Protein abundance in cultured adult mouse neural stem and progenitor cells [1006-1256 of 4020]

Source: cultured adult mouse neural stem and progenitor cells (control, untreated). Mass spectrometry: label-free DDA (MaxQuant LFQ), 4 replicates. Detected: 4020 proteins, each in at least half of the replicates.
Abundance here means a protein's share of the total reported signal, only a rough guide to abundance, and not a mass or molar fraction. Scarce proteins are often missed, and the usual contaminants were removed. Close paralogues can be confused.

| Gene | Name | Amount (%) | Seen in |
| --- | --- | --- | --- |
| Cbr1 | Carbonyl reductase [NADPH] 1 | 0.016 | 4/4 |
| Dek | Protein DEK | 0.016 | 4/4 |
| Cdk1 | Cyclin-dependent kinase 1 | 0.016 | 4/4 |
| Dnajc10 | DnaJ homolog subfamily C member 10 | 0.016 | 4/4 |
| Naa15 | N-alpha-acetyltransferase 15, NatA auxiliary subunit | 0.016 | 4/4 |
| Psme1 | Proteasome activator complex subunit 1 | 0.016 | 4/4 |
| Timm44 | Mitochondrial import inner membrane translocase subunit TIM44 | 0.016 | 4/4 |
| Sf3a2 | Splicing factor 3A subunit 2 | 0.016 | 4/4 |
| Lsm2 | U6 snRNA-associated Sm-like protein LSm2 | 0.016 | 4/4 |
| Nln | Neurolysin, mitochondrial | 0.016 | 4/4 |
| Ddx39a | ATP-dependent RNA helicase DDX39A | 0.016 | 4/4 |
| Rangap1 | Ran GTPase-activating protein 1 | 0.016 | 4/4 |
| Rpl36 | Large ribosomal subunit protein eL36 | 0.016 | 4/4 |
| Cox6b1 | Cytochrome c oxidase subunit 6B1 | 0.016 | 4/4 |
| Snrpa1 | U2 small nuclear ribonucleoprotein A' | 0.016 | 4/4 |
| Eci2 | Enoyl-CoA delta isomerase 2 | 0.016 | 4/4 |
| Pdcd5 | Programmed cell death protein 5 | 0.016 | 4/4 |
| Sri | Sorcin | 0.016 | 4/4 |
| Magoh/Magohb | Protein mago nashi homolog | 0.016 | 4/4 |
| Fads2 | Acyl-CoA 6-desaturase | 0.016 | 4/4 |
| Slc27a1 | Long-chain fatty acid transport protein 1 | 0.016 | 4/4 |
| Abcf1 | ATP-binding cassette sub-family F member 1 | 0.016 | 4/4 |
| Afdn | Afadin | 0.016 | 4/4 |
| Supt5h | Transcription elongation factor SPT5 | 0.016 | 4/4 |
| Snx6 | Sorting nexin-6 | 0.016 | 4/4 |
| Tp53 | Cellular tumor antigen p53 | 0.016 | 4/4 |
| Psph | Phosphoserine phosphatase | 0.016 | 4/4 |
| Nup133 | Nuclear pore complex protein Nup133 | 0.016 | 4/4 |
| Srsf9 | Serine/arginine-rich splicing factor 9 | 0.016 | 4/4 |
| Pcmt1 | Protein-L-isoaspartate(D-aspartate) O-methyltransferase | 0.016 | 4/4 |
| Ppa2 | Inorganic pyrophosphatase 2, mitochondrial | 0.016 | 4/4 |
| Eif3e | Eukaryotic translation initiation factor 3 subunit E | 0.015 | 4/4 |
| Ctnnbl1 | Beta-catenin-like protein 1 | 0.015 | 4/4 |
| Ppp1r14b | Protein phosphatase 1 regulatory subunit 14B | 0.015 | 4/4 |
| Copz1 | Coatomer subunit zeta-1 | 0.015 | 4/4 |
| Glb1 | Beta-galactosidase | 0.015 | 4/4 |
| Snrpd1 | Small nuclear ribonucleoprotein Sm D1 | 0.015 | 4/4 |
| Snw1 | SNW domain-containing protein 1 | 0.015 | 4/4 |
| Srprb | Signal recognition particle receptor subunit beta | 0.015 | 4/4 |
| Tbca | Tubulin-specific chaperone A | 0.015 | 4/4 |
| Pccb | Propionyl-CoA carboxylase beta chain, mitochondrial | 0.015 | 4/4 |
| Plcb3 | 1-phosphatidylinositol 4,5-bisphosphate phosphodiesterase beta-3 | 0.015 | 4/4 |
| Sacm1l | Phosphatidylinositol-3-phosphatase SAC1 | 0.015 | 4/4 |
| Timm50 | Mitochondrial import inner membrane translocase subunit TIM50 | 0.015 | 4/4 |
| Son | Protein SON | 0.015 | 4/4 |
| Ilk | Scaffold protein ILK | 0.015 | 4/4 |
| Pycr1 | Pyrroline-5-carboxylate reductase 1, mitochondrial | 0.015 | 4/4 |
| Ppp1cb | Serine/threonine-protein phosphatase PP1-beta catalytic subunit | 0.015 | 4/4 |
| Sh3bgrl | Adapter Sh3bgrl | 0.015 | 4/4 |
| Qars1 | Glutamine--tRNA ligase | 0.015 | 4/4 |
| Prpf40a | Pre-mRNA-processing factor 40 homolog A | 0.015 | 4/4 |
| Lama5 | Laminin subunit alpha-5 | 0.015 | 4/4 |
| Dhrs1 | Dehydrogenase/reductase SDR family member 1 | 0.015 | 4/4 |
| Scd2/Scd3/Scd1 | Stearoyl-CoA desaturase 2 | 0.015 | 4/4 |
| Huwe1 | E3 ubiquitin-protein ligase HUWE1 | 0.015 | 4/4 |
| Prpf4 | U4/U6 small nuclear ribonucleoprotein Prp4 | 0.015 | 4/4 |
| Idi1 | Isopentenyl-diphosphate Delta-isomerase 1 | 0.015 | 4/4 |
| Hexb | Beta-hexosaminidase subunit beta | 0.015 | 4/4 |
| Timm9 | Mitochondrial import inner membrane translocase subunit Tim9 | 0.015 | 4/4 |
| Rad21 | Double-strand-break repair protein rad21 homolog | 0.015 | 4/4 |
| Qdpr | Dihydropteridine reductase | 0.015 | 4/4 |
| Rsl1d1 | Ribosomal L1 domain-containing protein 1 | 0.015 | 4/4 |
| Ddx42 | ATP-dependent RNA helicase DDX42 | 0.015 | 4/4 |
| Eif3j1 | Eukaryotic translation initiation factor 3 subunit J-A | 0.015 | 4/4 |
| Ndufa13 | NADH dehydrogenase [ubiquinone] 1 alpha subcomplex subunit 13 | 0.015 | 4/4 |
| Ube2i | SUMO-conjugating enzyme UBC9 | 0.014 | 4/4 |
| Ahcyl2 | Putative adenosylhomocysteinase 3 | 0.014 | 4/4 |
| Umps | Uridine 5'-monophosphate synthase | 0.014 | 4/4 |
| Napa | Alpha-soluble NSF attachment protein | 0.014 | 4/4 |
| Ubtf | Nucleolar transcription factor 1 | 0.014 | 4/4 |
| Pnp | Purine nucleoside phosphorylase | 0.014 | 4/4 |
| Etf1 | Eukaryotic peptide chain release factor subunit 1 | 0.014 | 4/4 |
| Adk | Adenosine kinase | 0.014 | 4/4 |
| Surf1 | Surfeit locus protein 1 | 0.014 | 3/4 |
| Ctsl | Procathepsin L | 0.014 | 4/4 |
| Mta1 | Metastasis-associated protein MTA1 | 0.014 | 4/4 |
| Prpf6 | Pre-mRNA-processing factor 6 | 0.014 | 4/4 |
| Ctsc | Dipeptidyl peptidase 1 | 0.014 | 4/4 |
| Nomo1 | BOS complex subunit NOMO1 | 0.014 | 4/4 |
| Cyfip1 | Cytoplasmic FMR1-interacting protein 1 | 0.014 | 4/4 |
| Phpt1 | 14 kDa phosphohistidine phosphatase | 0.014 | 4/4 |
| Dnpep | Aspartyl aminopeptidase | 0.014 | 4/4 |
| Tcea1 | Transcription elongation factor A protein 1 | 0.014 | 4/4 |
| Ppp2r2a | Serine/threonine-protein phosphatase 2A 55 kDa regulatory subunit B alpha isoform | 0.014 | 4/4 |
| Trip12 | E3 ubiquitin-protein ligase TRIP12 | 0.014 | 4/4 |
| Gatad2b | Transcriptional repressor p66-beta | 0.014 | 4/4 |
| Mtrex | Exosome RNA helicase MTR4 | 0.014 | 4/4 |
| Ola1 | Obg-like ATPase 1 | 0.014 | 4/4 |
| Sh3pxd2b | SH3 and PX domain-containing protein 2B | 0.014 | 4/4 |
| Stx12 | Syntaxin-12 | 0.014 | 4/4 |
| Bzw1 | eIF5-mimic protein 2 | 0.014 | 4/4 |
| Prpf31 | U4/U6 small nuclear ribonucleoprotein Prp31 | 0.014 | 4/4 |
| Hsd17b10 | 3-hydroxyacyl-CoA dehydrogenase type-2 | 0.014 | 4/4 |
| Pfkl | ATP-dependent 6-phosphofructokinase, liver type | 0.014 | 4/4 |
| Mtco2 | Cytochrome c oxidase subunit 2 | 0.014 | 4/4 |
| Ccdc47 | PAT complex subunit CCDC47 | 0.014 | 4/4 |
| Epb41l2 | Band 4.1-like protein 2 | 0.014 | 4/4 |
| Naxd | ATP-dependent (S)-NAD(P)H-hydrate dehydratase | 0.014 | 4/4 |
| Snx5 | Sorting nexin-5 | 0.014 | 4/4 |
| Clasp2 | CLIP-associating protein 2 | 0.014 | 4/4 |
| Csnk2b | Casein kinase II subunit beta | 0.014 | 4/4 |
| Cars1 | Cysteine--tRNA ligase, cytoplasmic | 0.014 | 4/4 |
| Gna13 | Guanine nucleotide-binding protein subunit alpha-13 | 0.014 | 4/4 |
| Spr | Sepiapterin reductase | 0.014 | 4/4 |
| Pgrmc1 | Membrane-associated progesterone receptor component 1 | 0.014 | 4/4 |
| Nsdhl | Sterol-4-alpha-carboxylate 3-dehydrogenase, decarboxylating | 0.014 | 4/4 |
| Cp | Ceruloplasmin | 0.014 | 4/4 |
| Alad | Delta-aminolevulinic acid dehydratase | 0.014 | 4/4 |
| Stat3 | Signal transducer and activator of transcription 3 | 0.013 | 4/4 |
| Atrx | Transcriptional regulator ATRX | 0.013 | 4/4 |
| Gfm1 | Elongation factor G, mitochondrial | 0.013 | 4/4 |
| Arhgef2 | Rho guanine nucleotide exchange factor 2 | 0.013 | 4/4 |
| Tpm1 | Tropomyosin alpha-1 chain | 0.013 | 4/4 |
| Aimp2 | Aminoacyl tRNA synthase complex-interacting multifunctional protein 2 | 0.013 | 4/4 |
| Hexa | Beta-hexosaminidase subunit alpha | 0.013 | 4/4 |
| Sephs1 | Selenide, water dikinase 1 | 0.013 | 4/4 |
| Dnajc3 | DnaJ homolog subfamily C member 3 | 0.013 | 4/4 |
| Lsm8 | U6 snRNA-associated Sm-like protein LSm8 | 0.013 | 4/4 |
| Metap2 | Methionine aminopeptidase 2 | 0.013 | 4/4 |
| Ubr4 | E3 ubiquitin-protein ligase UBR4 | 0.013 | 4/4 |
| Sart3 | Spliceosome associated factor 3, U4/U6 recycling protein | 0.013 | 4/4 |
| Fbxo21 | F-box only protein 21 | 0.013 | 3/4 |
| G3bp2 | Ras GTPase-activating protein-binding protein 2 | 0.013 | 4/4 |
| Ppic | Peptidyl-prolyl cis-trans isomerase C | 0.013 | 4/4 |
| Rpa1 | Replication protein A 70 kDa DNA-binding subunit | 0.013 | 4/4 |
| Scfd1 | Sec1 family domain-containing protein 1 | 0.013 | 4/4 |
| Dynlrb1 | Dynein light chain roadblock-type 1 | 0.013 | 4/4 |
| Nhlrc2 | NHL repeat-containing protein 2 | 0.013 | 4/4 |
| Gls | Glutaminase kidney isoform, mitochondrial | 0.013 | 4/4 |
| Eif2a | Eukaryotic translation initiation factor 2A | 0.013 | 4/4 |
| Sorcs2 | VPS10 domain-containing receptor SorCS2 | 0.013 | 4/4 |
| Mat2b | Methionine adenosyltransferase 2 subunit beta | 0.013 | 4/4 |
| Gnas | Guanine nucleotide-binding protein G(s) subunit alpha isoforms short | 0.013 | 4/4 |
| Dnajc8 | DnaJ homolog subfamily C member 8 | 0.013 | 4/4 |
| Ndufa5 | NADH dehydrogenase [ubiquinone] 1 alpha subcomplex subunit 5 | 0.013 | 4/4 |
| Gamt | Guanidinoacetate N-methyltransferase | 0.013 | 4/4 |
| Bckdhb | 2-oxoisovalerate dehydrogenase subunit beta, mitochondrial | 0.013 | 4/4 |
| Lman2 | Vesicular integral-membrane protein VIP36 | 0.013 | 4/4 |
| Usp14 | Ubiquitin carboxyl-terminal hydrolase 14 | 0.013 | 4/4 |
| Fam162a | Protein FAM162A | 0.013 | 4/4 |
| Golga2 | Golgin subfamily A member 2 | 0.013 | 4/4 |
| Amt | Aminomethyltransferase, mitochondrial | 0.013 | 4/4 |
| Eif1ax | Eukaryotic translation initiation factor 1A, X-chromosomal | 0.013 | 4/4 |
| Fau | Ubiquitin-like FUBI-ribosomal protein eS30 fusion protein | 0.013 | 4/4 |
| Trmt112 | Multifunctional methyltransferase subunit TRM112-like protein | 0.013 | 4/4 |
| Sec23ip | SEC23-interacting protein | 0.013 | 4/4 |
| Dnm1l | Dynamin-1-like protein | 0.013 | 4/4 |
| Klhl9 | Kelch-like protein 9 | 0.013 | 3/4 |
| Ech1 | Delta(3,5)-Delta(2,4)-dienoyl-CoA isomerase, mitochondrial | 0.013 | 4/4 |
| Chl1 | Neural cell adhesion molecule L1-like protein | 0.013 | 4/4 |
| Tpp1 | Tripeptidyl-peptidase 1 | 0.013 | 4/4 |
| Sec61a1 | Protein transport protein Sec61 subunit alpha isoform 1 | 0.013 | 4/4 |
| Ash1l | Histone-lysine N-methyltransferase ASH1L | 0.013 | 4/4 |
| Cdv3 | Protein CDV3 | 0.013 | 4/4 |
| Asrgl1 | Isoaspartyl peptidase/L-asparaginase | 0.013 | 4/4 |
| Cops5 | COP9 signalosome complex subunit 5 | 0.013 | 4/4 |
| Gps1 | COP9 signalosome complex subunit 1 | 0.013 | 4/4 |
| Cops7b | COP9 signalosome complex subunit 7b | 0.013 | 4/4 |
| Fkbp5 | Peptidyl-prolyl cis-trans isomerase FKBP5 | 0.013 | 4/4 |
| Bag6 | Large proline-rich protein BAG6 | 0.013 | 4/4 |
| Dock1 | Dedicator of cytokinesis protein 1 | 0.013 | 4/4 |
| Psmb7 | Proteasome subunit beta type-7 | 0.013 | 4/4 |
| Ipo9 | Importin-9 | 0.013 | 4/4 |
| Nup214 | Nuclear pore complex protein Nup214 | 0.013 | 4/4 |
| Tsnax | Translin-associated protein X | 0.012 | 4/4 |
| Ndufb9 | NADH dehydrogenase [ubiquinone] 1 beta subcomplex subunit 9 | 0.012 | 4/4 |
| Prcp | Lysosomal Pro-X carboxypeptidase | 0.012 | 4/4 |
| Eif6 | Eukaryotic translation initiation factor 6 | 0.012 | 4/4 |
| Sh3glb1 | Endophilin-B1 | 0.012 | 4/4 |
| Picalm | Phosphatidylinositol-binding clathrin assembly protein | 0.012 | 4/4 |
| Prkra | Interferon-inducible double-stranded RNA-dependent protein kinase activator A | 0.012 | 4/4 |
| Klc1 | Kinesin light chain 1 | 0.012 | 4/4 |
| Ubqln1 | Ubiquilin-1 | 0.012 | 4/4 |
| Pura | Transcriptional activator protein Pur-alpha | 0.012 | 4/4 |
| Rfc4 | Replication factor C subunit 4 | 0.012 | 4/4 |
| Swap70 | Switch-associated protein 70 | 0.012 | 4/4 |
| Snrpe | Small nuclear ribonucleoprotein E | 0.012 | 4/4 |
| Prkar2a | cAMP-dependent protein kinase type II-alpha regulatory subunit | 0.012 | 4/4 |
| Emc8 | ER membrane protein complex subunit 8 | 0.012 | 4/4 |
| Jpt1 | Jupiter microtubule associated homolog 1 | 0.012 | 4/4 |
| Nfia | Nuclear factor 1 A-type | 0.012 | 4/4 |
| Clpx | ATP-dependent clpX-like chaperone, mitochondrial | 0.012 | 4/4 |
| Tmed9 | Transmembrane emp24 domain-containing protein 9 | 0.012 | 4/4 |
| Hsdl2 | Hydroxysteroid dehydrogenase-like protein 2 | 0.012 | 4/4 |
| Fam98b | Protein FAM98B | 0.012 | 4/4 |
| Luc7l | Putative RNA-binding protein Luc7-like 1 | 0.012 | 4/4 |
| Rab18 | Ras-related protein Rab-18 | 0.012 | 4/4 |
| Clic5 | Chloride intracellular channel protein 5 | 0.012 | 4/4 |
| Zfr | Zinc finger RNA-binding protein | 0.012 | 4/4 |
| Luc7l3 | Luc7-like protein 3 | 0.012 | 4/4 |
| Nckap1 | Nck-associated protein 1 | 0.012 | 4/4 |
| Tcof1 | Treacle protein | 0.012 | 4/4 |
| Ndufb4 | NADH dehydrogenase [ubiquinone] 1 beta subcomplex subunit 4 | 0.012 | 4/4 |
| Raver1 | Ribonucleoprotein PTB-binding 1 | 0.012 | 4/4 |
| Cyb5a | Cytochrome b5 | 0.012 | 4/4 |
| Sardh | Sarcosine dehydrogenase, mitochondrial | 0.012 | 4/4 |
| Ppp1r12a | Protein phosphatase 1 regulatory subunit 12A | 0.012 | 4/4 |
| Cops3 | COP9 signalosome complex subunit 3 | 0.012 | 4/4 |
| Fam120c | Constitutive coactivator of PPAR-gamma-like protein 2 | 0.012 | 4/4 |
| Ndufv2 | NADH dehydrogenase [ubiquinone] flavoprotein 2, mitochondrial | 0.012 | 4/4 |
| Igfbp3 | Insulin-like growth factor-binding protein 3 | 0.012 | 4/4 |
| Bpnt1 | 3'(2'),5'-bisphosphate nucleotidase 1 | 0.012 | 4/4 |
| Pnpt1 | Polyribonucleotide nucleotidyltransferase 1, mitochondrial | 0.012 | 4/4 |
| Mki67 | Proliferation marker protein Ki-67 | 0.012 | 4/4 |
| Snx2 | Sorting nexin-2 | 0.012 | 4/4 |
| Ndufs5 | NADH dehydrogenase [ubiquinone] iron-sulfur protein 5 | 0.012 | 4/4 |
| Selenof | Selenoprotein F | 0.012 | 4/4 |
| Nxf1 | Nuclear RNA export factor 1 | 0.012 | 4/4 |
| Impa1 | Inositol monophosphatase 1 | 0.012 | 4/4 |
| Apmap | Adipocyte plasma membrane-associated protein | 0.012 | 4/4 |
| Lamb1 | Laminin subunit beta-1 | 0.012 | 4/4 |
| Stag2 | Cohesin subunit SA-2 | 0.012 | 4/4 |
| Pdhx | Pyruvate dehydrogenase protein X component, mitochondrial | 0.012 | 4/4 |
| Ndufb10 | NADH dehydrogenase [ubiquinone] 1 beta subcomplex subunit 10 | 0.012 | 4/4 |
| Add3 | Gamma-adducin | 0.012 | 4/4 |
| Atp13a1 | Endoplasmic reticulum transmembrane helix translocase | 0.012 | 4/4 |
| Bcl2l13 | Bcl-2-like protein 13 | 0.012 | 4/4 |
| Nedd4 | E3 ubiquitin-protein ligase NEDD4 | 0.012 | 4/4 |
| Slirp | SRA stem-loop-interacting RNA-binding protein, mitochondrial | 0.012 | 4/4 |
| Rbm8a | RNA-binding protein 8A | 0.012 | 4/4 |
| Map2k1 | Dual specificity mitogen-activated protein kinase kinase 1 | 0.012 | 4/4 |
| Gsn | Gelsolin | 0.012 | 4/4 |
| Eif5b | Eukaryotic translation initiation factor 5B | 0.012 | 4/4 |
| Sec13 | Protein SEC13 homolog | 0.012 | 4/4 |
| Eny2 | Transcription and mRNA export factor ENY2 | 0.012 | 4/4 |
| Sart1 | U4/U6.U5 tri-snRNP-associated protein 1 | 0.012 | 4/4 |
| Sf3b5 | Splicing factor 3B subunit 5 | 0.012 | 4/4 |
| Ndufa6 | NADH dehydrogenase [ubiquinone] 1 alpha subcomplex subunit 6 | 0.012 | 4/4 |
| Hars1 | Histidine--tRNA ligase, cytoplasmic | 0.011 | 4/4 |
| Gng12 | Guanine nucleotide-binding protein G(I)/G(S)/G(O) subunit gamma-12 | 0.011 | 4/4 |
| Arpc1a | Actin-related protein 2/3 complex subunit 1A | 0.011 | 4/4 |
| Hdgfl2 | Hepatoma-derived growth factor-related protein 2 | 0.011 | 4/4 |
| Dbt | Lipoamide acyltransferase component of branched-chain alpha-keto acid dehydrogenase complex, mitochondrial | 0.011 | 4/4 |
| Fhl1 | Four and a half LIM domains protein 1 | 0.011 | 4/4 |
| Akr7a2 | Aflatoxin B1 aldehyde reductase member 2 | 0.011 | 4/4 |
| Snrpf | Small nuclear ribonucleoprotein F | 0.011 | 4/4 |
| Tmod3 | Tropomodulin-3 | 0.011 | 4/4 |
| Nfib | Nuclear factor 1 B-type | 0.011 | 4/4 |
| Snx1 | Sorting nexin-1 | 0.011 | 4/4 |
| Atp6v0d1 | V-type proton ATPase subunit d 1 | 0.011 | 4/4 |
| Elp1 | Elongator complex protein 1 | 0.011 | 4/4 |
| Hmgcl | Hydroxymethylglutaryl-CoA lyase, mitochondrial | 0.011 | 4/4 |
| Dnmt3a | DNA (cytosine-5)-methyltransferase 3A | 0.011 | 4/4 |
| Arf4 | ADP-ribosylation factor 4 | 0.011 | 4/4 |
| Cstf1 | Cleavage stimulation factor subunit 1 | 0.011 | 4/4 |
| Afg2a | ATPase family gene 2 protein homolog A | 0.011 | 4/4 |
| Fech | Ferrochelatase, mitochondrial | 0.011 | 4/4 |
| Arhgef7 | Rho guanine nucleotide exchange factor 7 | 0.011 | 4/4 |
| Enah | Protein enabled homolog | 0.011 | 4/4 |
| Pbrm1 | Protein polybromo-1 | 0.011 | 4/4 |
| Brix1 | Ribosome biogenesis protein BRX1 homolog | 0.011 | 4/4 |